AARE Acylamino-acid-releasing enzyme in Arabidopsis thaliana

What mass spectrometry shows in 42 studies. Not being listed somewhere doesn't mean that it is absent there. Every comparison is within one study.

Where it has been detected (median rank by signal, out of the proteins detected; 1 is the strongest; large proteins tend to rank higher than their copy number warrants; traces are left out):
mature pollen  rank 1100 of 3700 (1 study)
root  rank 1400 of 5700 (6 studies, 1100 to 3000)
cell suspension culture  rank 1400 of 4800 (1 study)
leaf epidermis  rank 1200 of 3700 (1 study)
seedling  rank 1800 of 4700 (15 studies, middle half 1500 to 2300)
whole plant  rank 1800 of 4600 (5 studies, 1100 to 2200)
leaf  rank 1500 of 3100 (7 studies, 1000 to 1900)
leaf epidermis (Arabidopsis thaliana with Fusarium graminearum)  rank 1700 of 3600 (1 study)
rosette  rank 1900 of 4000 (2 studies, 1200 to 2600)
shoot  rank 2000 of 4400 (5 studies, 1300 to 2600)
seed  rank 2700 of 7800 (1 study)
seedling (Arabidopsis thaliana with Actinacidiphila bryophytorum)  rank 1500 of 2400 (1 study)
cultured cells  rank 2300 of 5100 (2 studies, 1600 to 3100)
seedling (Arabidopsis thaliana with Actinacidiphila cocklensis)  rank 1600 of 2400 (1 study)

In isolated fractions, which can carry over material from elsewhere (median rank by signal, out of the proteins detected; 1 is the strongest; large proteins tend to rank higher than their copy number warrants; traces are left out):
hypocotyl, cytosol  rank 790 of 2900 (1 study)

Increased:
simultaneous copper and iron deficiency vs control — rosette leaves of hydroponically grown Arabidopsis thaliana Col-0 plants — 1.6x (n=4)
48 h white light vs 0 h (etiolated) — whole seedlings of Arabidopsis thaliana Col-0 grown 3 days in the dark — 1.6x (n=3)
72 h white light vs 0 h (etiolated) — whole seedlings of Arabidopsis thaliana Col-0 grown 3 days in the dark — 1.6x (n=3)
bpg2-2 mutant vs wild type — 3-day-old Arabidopsis thaliana seedlings — 1.7x (n=3)

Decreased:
phosphate vs phosphate-starved — Arabidopsis thaliana suspension cell cultures — 1.8x (n=4)
phosphate vs phosphite — Arabidopsis thaliana suspension cell cultures — 1.6x (n=4)